## Homo sapiens CTNNBIP1 (Beta-catenin-interacting protein 1)

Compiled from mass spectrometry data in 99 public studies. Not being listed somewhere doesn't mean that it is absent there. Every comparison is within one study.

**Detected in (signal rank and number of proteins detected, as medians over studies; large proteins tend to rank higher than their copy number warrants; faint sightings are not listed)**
epidermis of skin equivalent  rank 390 of 3700 (1 study)
skin organoid epidermis  rank 720 of 7100 (1 study)
double-positive cells  rank 660 of 5800 (1 study)
neurons  rank 710 of 5800 (1 study)
tumor interstitial fluid  rank 590 of 2200 (1 study)
iPSC-derived dopaminergic neurons  rank 2100 of 8800 (1 study)
skin  rank 1500 of 3700 (5 studies, 820 to 1800)
head and neck squamous cell carcinoma tumor  rank 2400 of 9200 (1 study)
jejunal enteroids  rank 2300 of 6700 (1 study)
esophagus  rank 2200 of 6000 (1 study)
SW480 cells  rank 3000 of 8500 (3 studies, 2800 to 6100)
HepG2 cells  rank 3200 of 8000 (10 studies, middle half 2400 to 3900)
HEK293 Flp-In cells  rank 3300 of 8400 (1 study)
neural progenitor cells  rank 3100 of 7300 (3 studies, 610 to 4300)
colon organoids  rank 3000 of 6800 (1 study)
A375 cells  rank 3000 of 6300 (2 studies, 2800 to 3200)
VL-17A cells  rank 3000 of 6100 (1 study)
MD55A3 cells  rank 3400 of 7700 (1 study)
iPSC-derived midbrain dopaminergic neurons  rank 3400 of 6800 (2 studies, 2900 to 4000)
endothelial colony forming cells  rank 3900 of 8300 (1 study)
colon cancer cells  rank 3400 of 6100 (1 study)
DLD-1 cells  rank 4200 of 9300 (2 studies, 2900 to 5500)
A431 cells  rank 2900 of 4400 (1 study)
embryonic stem cells  rank 3700 of 7200 (1 study)
A375R cells  rank 3300 of 5600 (1 study)
Capan-2 cells  rank 3100 of 4900 (1 study)
MCF10A cells  rank 4100 of 8400 (2 studies, 3400 to 4800)
iPSC-derived cardiomyocyte differentiation culture  rank 3000 of 4400 (1 study)
iPSC-derived cardiomyocytes  rank 3500 of 6000 (1 study)
cardiac endothelial cells  rank 4200 of 8400 (1 study)
PC-3 cells  rank 4400 of 9000 (1 study)
AGS cells  rank 3500 of 5300 (3 studies, 3300 to 4700)
SW620 cells  rank 4100 of 7200 (1 study)
T-ALL cells  rank 4200 of 7500 (1 study)
colorectal cancer organoids  rank 3900 of 6400 (1 study)
SH-SY5Y cells  rank 4400 of 7700 (2 studies, 2100 to 6600)
MCF7 and T47D cells  rank 4300 of 7400 (1 study)
cancer cell lines  rank 4100 of 6600 (1 study)
LNCaP cells  rank 4700 of 8800 (1 study)
lung endothelial cells  rank 4600 of 8500 (1 study)
HaCaT cells (Homo sapiens with Human alphaherpesvirus 1)  rank 4100 of 6600 (1 study)
blood outgrowth endothelial cells  rank 4700 of 8300 (1 study)
luminal progenitor cells  rank 3900 of 5800 (1 study)
MCF7 cells  rank 4800 of 8600 (2 studies, 4300 to 5400)
LS180 cells  rank 5500 of 11000 (1 study)
SNU-C5 cells  rank 4800 of 8000 (1 study)
SNU-C5 cells (Homo sapiens with Escherichia coli)  rank 5100 of 9100 (1 study)
HAP1 cells  rank 4700 of 7600 (1 study)
cerebral organoids  rank 4800 of 7500 (3 studies, 2800 to 4900)
K562 cells  rank 4400 of 6400 (4 studies, 2000 to 5700)
Huh7 cells  rank 5300 of 9000 (2 studies, 3800 to 6700)
Flp-In 293 cells  rank 4900 of 7700 (1 study)
brain endothelial cells  rank 5200 of 8500 (1 study)
kidney endothelial cells  rank 5200 of 8500 (1 study)
colorectal tumor  rank 5100 of 8000 (2 studies, 3300 to 6900)
HaCaT cells  rank 5300 of 8100 (2 studies, 4000 to 6500)
medulloblastoma  rank 5000 of 7200 (1 study)
HUVEC  rank 5600 of 8500 (3 studies, 4500 to 6100)
liver endothelial cells  rank 5600 of 8400 (1 study)
MDA-MB-468 cells  rank 6600 of 11000 (1 study)
mobilized peripheral blood CD34+ cells  rank 5800 of 8300 (1 study)
aortic endothelial cells  rank 5900 of 8600 (1 study)
embryoid bodies  rank 6100 of 9000 (1 study)

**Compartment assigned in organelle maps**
cytosol, including cytoskeleton  U251 cells
cytosol  HEK293 cells

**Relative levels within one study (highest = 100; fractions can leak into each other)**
large intestine cancer cell lines 100, stomach cancer cell lines 73, soft tissue cancer cell lines 58, endometrium cancer cell lines 56, down to autonomic ganglia cancer cell lines 15
HCC1187 cells 100, MCF7 cells 81, HCC70 cells 70, LCC2 cells 63, down to HCC1569 cells 42
SK-MEL-1 cells 100, SH-4 cells 19, RPMI-7951 cells 10, G-361 cells 10, down to SK-MEL-3 cells 6
RPMI-8402 cells 100, COG-LL-332h cells 71, NALM-16 cells 66, COG-LL-394h cells 62, down to 697 cells 21
CAL-33 cells 100, Jurkat cells 30, SK-N-AS cells 20, HEK293T cells 20
HepG2 cells 100, Hep3B cells 74, HLE cells 29, SNU-387 cells 10, down to PH5CH hepatocytes 4
HepG2 cells 100, Hep3B cells 74, HLE cells 29, SNU-387 cells 10, down to PH5CH cells 4

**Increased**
term vs second trimester gestation — extracellular vesicles isolated from human amniotic fluid — 2.6× (n=6)
osteogenic induction for 14 days vs growth medium (day 0), control shRNA cells — human ASC/TERT1 adipose-derived mesenchymal stem cells carrying a control shRNA vector — 2.3× (n=3)
embryoid body differentiation vs undifferentiated stem cells — embryoid bodies differentiated from human H9 embryonic stem cells vs human H9 embryonic stem cells — 1.3× (n=3)
chronic heat stress 39 °C for 4 days vs 37 °C, wild type — human HEK293T cells — 1.6× (n=3)
differentiation day 3 (72 h) vs proliferating myoblasts (day -1) — immortalized human KM155C25 skeletal muscle satellite cells — 1.3× (n=3)
heterozygous USP7 knockout vs wild type, differentiated — human SH-SY5Y neuroblastoma cells — 2× (n=3)
temozolomide for 6 days vs untreated — human U251 glioblastoma cells under continuous temozolomide treatment — 2.4× (n=5)
temozolomide for 10 days vs untreated — human U251 glioblastoma cells under continuous temozolomide treatment — 2.2× (n=5)
temozolomide for 13 days vs untreated — human U251 glioblastoma cells under continuous temozolomide treatment — 1.5× (n=5)
temozolomide for 21 days vs untreated — human U251 glioblastoma cells under continuous temozolomide treatment — 2.3× (n=5)

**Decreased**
vemurafenib (24 h) vs untreated — human A375 melanoma cells — 1.8× (n=3)
CR-1-31-B (10 nM, 36 h) vs DMSO — human A375 melanoma cells — quantified only in A375 DMSO (n=4)
CR-1-31-B (10 nM, 36 h) vs DMSO — BRAF-inhibitor-resistant human A375R melanoma cells selected with PLX4032 — quantified only in A375R DMSO (n=4)
cortical organoids (IDMA medium) vs undifferentiated iPSCs — 10-week cortical organoids differentiated from human induced pluripotent stem cells vs human induced pluripotent stem cells (UCLiOO017-A-1 line) — quantified only in iPSC (n=3)
Torin plus ATR inhibitor vs Torin alone — cultured human cells (FamC set) — 1.3× (n=4)
Torin plus ATR inhibitor vs Torin alone — cultured human cells (FamB set) — 1.4× (n=4)
gefitinib-resistant HCC827/GR vs parental HCC827 — human HCC827 lung adenocarcinoma cells — 1.7× (n=3)
10-fold excess cysteine vs complete medium (24 h) — human HEK293T cells — 1.7× (n=4)
MG132 vs DMSO in complete medium — human HEK293T cells — 1.7× (n=4)
MG132 vs DMSO in cysteine-free medium — human HEK293T cells — 1.9× (n=4)
PNPLA3-I148M vs wild-type PNPLA3 — human Hep3B hepatoma cells with endogenous PNPLA3 (HiBiT-tagged) — 1.4× (n=8)
day 2 vs day 0 of neuronal differentiation — H9 human embryonic stem cells differentiating into induced neurons by NGN2 induction — 1.4× (n=2)
day 4 vs day 0 of neuronal differentiation — H9 human embryonic stem cells differentiating into induced neurons by NGN2 induction — 1.7× (n=2)
day 6 vs day 0 of neuronal differentiation — H9 human embryonic stem cells differentiating into induced neurons by NGN2 induction — 1.7× (n=2)
day 10 vs day 0 of neuronal differentiation — H9 human embryonic stem cells differentiating into induced neurons by NGN2 induction — 1.3× (n=2); this study has 2 more such comparisons
day 7 of differentiation vs day 0 iPSCs — human Ff-I01 iPSCs differentiated into hepatocyte-like cells in 2D culture — 1.9× (n=3)
day 21 of differentiation vs day 0 iPSCs — human Ff-I01 iPSCs differentiated into hepatocyte-like cells in 2D culture — 2.4× (n=3)
basal-out suspension culture vs Matrigel culture, both in differentiation medium for 6 days — human jejunal enteroids derived from adult stem cells — 2.3× (n=4)
apical-out suspension culture vs Matrigel culture, both in differentiation medium for 6 days — human jejunal enteroids derived from adult stem cells — 8.8× (n=4)
10-fold excess cysteine vs complete medium (24 h) — human K562 cells — 1.6× (n=4)
compound T (48 h) vs DMSO — human LNCaP cells — 5.2× (n=3)
WEHI-092 (10 µM, 24 h) vs DMSO — human MDA-MB-231 breast cancer cells — 1.5× (n=5)
WEHI-092 (24 h) vs DMSO — human MDA-MB-231 breast cancer cells — 1.5× (n=5)
JPH203 vs untreated — human MIA PaCa-2 pancreatic cancer cells — 1.4× (n=3)
IFN-γ (48 h) vs no IFN-γ, both with negative control siRNA — human NCI-H1944 lung adenocarcinoma cells — 1.4× (n=3)
IFN-γ (48 h) vs no IFN-γ, both with PTP4A1 siRNA — human NCI-H1944 lung adenocarcinoma cells — 1.3× (n=3)
compound T (48 h) vs DMSO — human PC3 cells — quantified only in PC3 DMSO (n=3)
day 18 vs day 0 of neuronal induction, 3D culture — human ReNcell neural stem cells differentiated into neurons — 2× (n=2)
2 days after wounding vs 1 day after wounding — full-thickness skin biopsies from leg wounds of healthy older adults — 2× (n=14)
7 days after wounding vs 1 day after wounding — full-thickness skin biopsies from leg wounds of healthy older adults — 2× (n=14)
laminar vs oscillatory shear stress — human umbilical vein endothelial cells (HUVEC) cultured under flow or static conditions — 1.7× (n=4)
etoposide-resistant WERI-ETOR vs parental WERI-RB1 — human WERI-RB1 retinoblastoma cells — 2.2× (n=5)

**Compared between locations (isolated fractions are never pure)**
HepG2 cells vs PH5CH hepatocytes — Homo sapiens — 27× higher (n=3)
HLE cells vs PH5CH hepatocytes — Homo sapiens — 7.7× higher (n=3)
hSYN1::dTomato+ neurons vs SOX2::EGFP+ progenitors at day 90 — Homo sapiens — 1.6× lower (n=3)
hSYN1::dTomato+ neurons vs SOX2::EGFP+ progenitors at day 120 — Homo sapiens — 1.5× lower (n=3)